# Ras-related protein Rab-39A (RAB39A) in Homo sapiens

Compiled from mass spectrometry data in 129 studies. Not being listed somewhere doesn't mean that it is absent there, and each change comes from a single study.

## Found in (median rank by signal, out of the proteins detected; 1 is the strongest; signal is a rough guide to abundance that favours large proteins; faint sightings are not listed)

HMy2.C1R cells; no. 160 of 7700 (1 study)
infected red blood cells (Plasmodium falciparum with Homo sapiens); no. 190 of 1900 (1 study)
chorionic villi; no. 230 of 1500 (1 study)
iPSC-derived neural stem cells (Homo sapiens with Dengue virus); no. 430 of 1500 (1 study)
MV4-11 cells; no. 900 of 5900 (2 studies, 700 to 1100)
iPSC-derived neural stem cells; no. 470 of 1500 (1 study)
iPSC-derived neural stem cells (Homo sapiens with Zika virus); no. 510 of 1500 (1 study)
BE(2)-C cells; no. 1300 of 7400 (1 study)
urinary bladder; no. 590 of 1600 (1 study)
cortical neurons; no. 840 of 2200 (1 study)
SK-N-BE(2) cells; no. 1800 of 6600 (2 studies, 880 to 2700)
decidua; no. 960 of 1900 (1 study)
hepatocyte-like cells; no. 1300 of 3300 (1 study)
MO3.13 cells; no. 990 of 1700 (1 study)
COR-L24 cells; no. 2200 of 8500 (1 study)
A673 cells; no. 2000 of 6300 (1 study)
testis; no. 1100 of 2000 (1 study)
skin organoid epidermis; no. 2200 of 7100 (1 study)
iPSC-derived macrophages; no. 2300 of 7200 (2 studies, 1800 to 2800)
SK-N-BE(2)-C cells; no. 1900 of 4700 (1 study)
hepatic progenitor cells; no. 1700 of 3400 (1 study)
cerebral organoids; no. 2300 of 6300 (2 studies, 2200 to 2300)
MCF7-TR cells; no. 1700 of 3100 (1 study)
HT-1080 cells; no. 2100 of 5000 (1 study)
HSMM-C3 cells; no. 2000 of 4100 (1 study)
microglia; no. 2700 of 7200 (1 study)
RH36 cells; no. 2000 of 4300 (1 study)
SH-SY5Y cells; no. 2800 of 7300 (12 studies, middle half 2200 to 3200)
THP-1 macrophages (Homo sapiens with Vaccinia virus); no. 2900 of 7200 (1 study)
prostate cancer organoids; no. 2900 of 7100 (1 study)
SK-N-BE(2) cells (Homo sapiens with Human alphaherpesvirus 3); no. 2600 of 5600 (1 study)
SK-MEL-239 cells; no. 2600 of 4700 (1 study)
intermediate monocytes; no. 2400 of 4100 (1 study)
pancreatic islets; no. 3100 of 6900 (1 study)
hCMEC/D3 cells; no. 2200 of 3200 (1 study)
substantia nigra; no. 2700 of 5200 (1 study)
MAST109 cells; no. 3600 of 8700 (1 study)
iPSC-derived neurons; no. 3600 of 8200 (2 studies, 2600 to 4500)
AML blasts; no. 2800 of 5000 (1 study)
ChiPS4 cells; no. 2500 of 3900 (1 study)
NCI-H2030 cells; no. 3600 of 7900 (1 study)
NBL-S cells; no. 2500 of 3900 (1 study)
Mast97 cells; no. 3800 of 8700 (1 study)
SW480 cells; no. 3300 of 6400 (2 studies, 2500 to 4000)
THP-1 macrophages; no. 3100 of 5500 (3 studies, 2900 to 3700)
Merkel cell carcinoma xenograft tumor (Homo sapiens with Mus musculus); no. 4300 of 11000 (1 study)
neuroblastoma cells; no. 2600 of 3800 (1 study)
H9 embryonic stem cells; no. 2900 of 4600 (1 study)
KCNR cells; no. 4100 of 8700 (1 study)
HEK293 cells; no. 3700 of 7100 (6 studies, 2400 to 4900)
lymphoma cell lines; no. 4200 of 9100 (1 study)
monocyte-derived macrophages; no. 3300 of 5700 (4 studies, 2800 to 3600)
HAP1 cells; no. 3700 of 7100 (1 study)
brain; no. 3600 of 6300 (1 study)
MEL202 R625G-DEG cells; no. 4000 of 7900 (1 study)
Caco-2 cells; no. 3800 of 7400 (1 study)
Calu-3 cells; no. 3800 of 7400 (1 study)
induced pluripotent stem cells; no. 4000 of 7900 (8 studies, middle half 3800 to 4600)
D283 Med cells; no. 4400 of 9600 (1 study)
Caco-2 cells (Homo sapiens with Severe acute respiratory syndrome coronavirus 2); no. 4000 of 7400 (1 study)
embryoid bodies; no. 3900 of 7200 (1 study)
HEK293T cells; no. 4000 of 7100 (10 studies, middle half 3100 to 4600)
colon organoids; no. 4100 of 7500 (1 study)
peripheral blood AML blasts; no. 3600 of 5500 (1 study)
Calu-3 cells (Homo sapiens with Severe acute respiratory syndrome coronavirus 2); no. 4200 of 7400 (1 study)
induced neurons; no. 4400 of 7600 (3 studies, 4300 to 4500)
NB1 cells; no. 4700 of 8300 (2 studies, 4100 to 5200)
TT cells; no. 4600 of 8100 (1 study)
iPSC-derived dopaminergic neurons; no. 4900 of 8800 (1 study)
K029A cells; no. 4300 of 6300 (1 study)
SK-MEL-147 cells; no. 4900 of 8000 (1 study)
NCI-H660 cells; no. 5400 of 9500 (1 study)
prefrontal cortex; no. 5100 of 8500 (1 study)
embryonic stem cells; no. 5400 of 9300 (2 studies, 5300 to 5400)
prostate cancer cells; no. 5500 of 9600 (1 study)
PANC-1 cells; no. 5200 of 8600 (1 study)
LPS141 cells; no. 5100 of 8200 (1 study)
iPSC-derived cardiomyocytes; no. 5900 of 11000 (1 study)
foreskin fibroblasts; no. 5700 of 9000 (1 study)
SU.86.86 cells; no. 5400 of 7900 (1 study)
T-REx-293 cells; no. 5800 of 8900 (1 study)

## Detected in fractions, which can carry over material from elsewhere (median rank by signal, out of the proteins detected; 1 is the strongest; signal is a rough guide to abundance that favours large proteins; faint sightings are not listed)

NCCIT cells, membranes; no. 190 of 3400 (1 study)
SH-SY5Y cells, cell surface; no. 200 of 2300 (1 study)
HEK293T cells, REEP5-positive ER membrane vesicles; no. 410 of 3700 (1 study)
myeloma cell lines, cell surface; no. 200 of 850 (1 study)
NBL-S cells, plasma membrane; no. 800 of 4800 (1 study)
myoblasts, membranes; no. 650 of 3000 (1 study)
NB-EBC1 cells, plasma membrane; no. 900 of 5000 (1 study)
SK-N-BE(2)-C cells, plasma membrane; no. 920 of 4900 (1 study)
neuroblastoma xenograft, plasma membrane; no. 890 of 4300 (1 study)
MRC-5 cells, membranes; no. 750 of 2800 (1 study)
HEK293T cells, microsomes; no. 1200 of 6400 (1 study)
Kelly cells, plasma membrane; no. 1000 of 3400 (1 study)
rhabdomyosarcoma cells, membranes; no. 1200 of 4500 (1 study)
A549 cells, late endosomes (Homo sapiens with Influenza A virus); no. 1600 of 7200 (1 study)
glioblastoma cells, mitochondria-associated membranes; no. 1600 of 7500 (1 study)
NGP cells, plasma membrane; no. 1500 of 5500 (1 study)

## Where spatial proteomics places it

Golgi apparatus, including endosome and lysosome; U251 cells
lysosome; HEK293 cells

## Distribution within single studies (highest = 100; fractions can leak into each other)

cortical neurons 100, neural progenitor cells 21
Kupffer cells 100
induced pluripotent stem cells 100, embryoid bodies 60, foreskin fibroblasts 20
induced pluripotent stem cells 100, HT-29 cells 20, RKO cells 5
CCRF-SB cells 100, COG-LL-356h cells 93, SEM cells 83, Kasumi-10 cells 60, down to Jurkat cells 2
COR-L24 cells 100, TT cells 23, SU.86.86 cells 15
NCI-H2030 cells 100, LPS141 cells 44, SK-MEL-147 cells 42
fractions of HEK293T cells: REEP5-positive ER membrane vesicles 100, microsomes 31, whole 13

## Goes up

3D culture vs 2D adherent culture, control shGFP cells, in human A673 Ewing sarcoma cells: 1.4× (n=3)
goblet cells vs stem cells, in goblet cells of human colon organoids grown in vitro vs stem cells of human colon organoids grown in vitro: 1.9× (n=3)
neurons vs neural progenitor cells, in cortical neurons differentiated from human induced pluripotent stem cells vs neural progenitor cells differentiated from human induced pluripotent stem cells: 3.4× (n=6)
cortical organoids (IDMA medium) vs undifferentiated iPSCs, in 10-week cortical organoids differentiated from human induced pluripotent stem cells vs human induced pluripotent stem cells (UCLiOO017-A-1 line): quantified only in IDMA organoid (n=3)
cortical organoids (BrainPhys medium) vs undifferentiated iPSCs, in 10-week cortical organoids differentiated from human induced pluripotent stem cells vs human induced pluripotent stem cells (UCLiOO017-A-1 line): quantified only in BrainPhys organoid (n=3)
hypoxia (1% O2, 1 week) vs normoxia (21% O2), in human HEK293 wild-type cells: 3.5× (n=3)
Ngn2-induced neurons (18 days) vs hiPSCs, in human hiPSC-derived Ngn2-induced neurons vs human hiPSCs: 1.8× (n=2)
day 6 vs day 0 of neuronal differentiation, in H9 human embryonic stem cells differentiating into induced neurons by NGN2 induction: 1.6× (n=2)
day 8 vs day 0 of neuronal differentiation, in H9 human embryonic stem cells differentiating into induced neurons by NGN2 induction: 1.7× (n=2)
day 10 vs day 0 of neuronal differentiation, in H9 human embryonic stem cells differentiating into induced neurons by NGN2 induction: 1.9× (n=2)
day 12 vs day 0 of neuronal differentiation, in H9 human embryonic stem cells differentiating into induced neurons by NGN2 induction: 1.9× (n=2)
day 7 of neuronal induction vs undifferentiated iPSCs, in human iPSC-derived cells carrying doxycycline-inducible NGN2, cultured feeder-free: 2.4× (n=3)
day 14 of neuronal induction vs undifferentiated iPSCs, in human iPSC-derived cells carrying doxycycline-inducible NGN2, cultured feeder-free: 2.4× (n=3)
iPSC 201B7 vs parental dermal fibroblasts, in human induced pluripotent stem cells 201B7 vs human dermal fibroblasts HDF1388 in culture: quantified only in iPSC (n=3)
day 3 of neuronal differentiation vs undifferentiated iPSCs, in human KOLF2.1J iPSCs differentiated into neurons in culture: 1.9× (n=5)
day 7 of neuronal differentiation vs undifferentiated iPSCs, in human KOLF2.1J iPSCs differentiated into neurons in culture: 2× (n=5)
day 10 of neuronal differentiation vs undifferentiated iPSCs, in human KOLF2.1J iPSCs differentiated into neurons in culture: 1.6× (n=5)
day 14 of neuronal differentiation vs undifferentiated iPSCs, in human KOLF2.1J iPSCs differentiated into neurons in culture: 1.7× (n=5)
day 21 of neuronal differentiation vs undifferentiated iPSCs, in human KOLF2.1J iPSCs differentiated into neurons in culture: 1.7× (n=5)
large cell neuroendocrine carcinoma vs adenocarcinoma, in early-stage non-small cell lung cancer tumours: 1.8× (n=10)
differentiation for 10 days vs undifferentiated, wild type, in human SH-SY5Y neuroblastoma cells: 1.9× (n=3)

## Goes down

day 25 vs day 0 of differentiation, in human cerebral organoids derived from stem cells: 1.9× (n=4)
embryoid bodies vs iPSCs, in embryoid bodies differentiated from human hi12 iPSCs vs human hi12 induced pluripotent stem cells: 1.7× (n=3)
embryoid body differentiation vs undifferentiated stem cells, in embryoid bodies differentiated from human H9 embryonic stem cells vs human H9 embryonic stem cells: 1.3× (n=3)
embryoid body differentiation vs undifferentiated stem cells, in embryoid bodies differentiated from human HS980 embryonic stem cells vs human HS980 embryonic stem cells: 1.9× (n=3)
gefitinib-resistant HCC827/GR vs parental HCC827, in human HCC827 lung adenocarcinoma cells: quantified only in HCC827 parental (n=3)
HA-tagged Orf9b expression vs mock, in TOM70 knockdown cells, in human HEK293 cells grown on galactose medium: quantified only in KD mock (n=4)
DMAC1 knockout vs wild type, in human HEK293T cells: 1.9× (n=3)
miR-34a vs negative control siRNA, in human HEK293T cells: 1.3× (n=5)
abasic-modified miR-34a vs negative control siRNA, in human HEK293T cells: 1.3× (n=5)
LYSET knockout vs wild type, in lysosomes purified from human HEK293T cells: 2.6× (n=3)
induced hepatocytes vs iPSCs, both control, in induced hepatocytes differentiated from human iPSCs in culture vs human induced pluripotent stem cells: quantified only in iPSC control (n=5)
day 17 of differentiation vs day 0, in human induced pluripotent stem cells differentiated into keratinocytes in culture: 2.7× (n=5)
HPV8-E7 wild type vs empty vector, in culture supernatant of human N/TERT keratinocytes grown on fibronectin: quantified only in empty vector (n=6)
RMC-7977 (168 h) vs DMSO, in human PANC-1 pancreatic cancer cells: 1.6× (n=3)
stage T1 grade 2-3 vs stage Ta grade 1 tumours, in urothelial bladder cancer tissue from patients: 4.1× (n=6)
stage T2-T3 grade 3 vs stage Ta grade 1 tumours, in urothelial bladder cancer tissue from patients: 3.4× (n=6)
TA shRNA knockdown vs no knockdown, both with doxycycline for 9 days, in human WaGa Merkel cell carcinoma cells: 2.3× (n=3)

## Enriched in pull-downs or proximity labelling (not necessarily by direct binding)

nsp1-BioID2 pull-down vs BioID2-HA control pull-down, in streptavidin pull-downs of biotinylated proteins from human HEK293 cells expressing BioID2 fusions: quantified only in nsp1-BioID2 (n=2)
AIFM1-HA pull-down vs mock, in anti-HA pull-downs from human HEK293T AIFM1 knockout cells: quantified only in AIFM1-HA (n=4)
TOMM22-FLAG pull-down vs empty vector pull-down, both after tBu-PhoX crosslinking, in anti-FLAG pull-downs from mitochondria of human HEK293T cells: quantified only in TOMM22-FLAG crosslinked (n=5)
Myc-PKC alpha wild-type pull-down vs empty vector pull-down, in anti-Myc pull-downs from human U87MG glioblastoma cells transfected with Myc-tagged PKC alpha constructs: quantified only in PKCa WT (n=3)
Myc-PKC alpha D463H pull-down vs empty vector pull-down, in anti-Myc pull-downs from human U87MG glioblastoma cells transfected with Myc-tagged PKC alpha constructs: quantified only in PKCa D463H (n=3)

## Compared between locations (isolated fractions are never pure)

late vs early endosomes, infected without amphotericin B, in Homo sapiens A549 cells: 4.7× higher (n=3)
fibroblasts vs iPSCs, in Homo sapiens: 4.9× lower (n=3)
foreskin fibroblasts vs HS980 embryonic stem cells, in Homo sapiens: 1.6× lower (n=3)
microsomes vs cell lysate, in human HEK293T cells expressing cleavable epitope-tagged REEP5: 2.3× higher (n=3)
HT-29 cells vs iPSCs, in Homo sapiens: 5× lower (n=3)
RKO cells vs iPSCs, in Homo sapiens: 18× lower (n=3)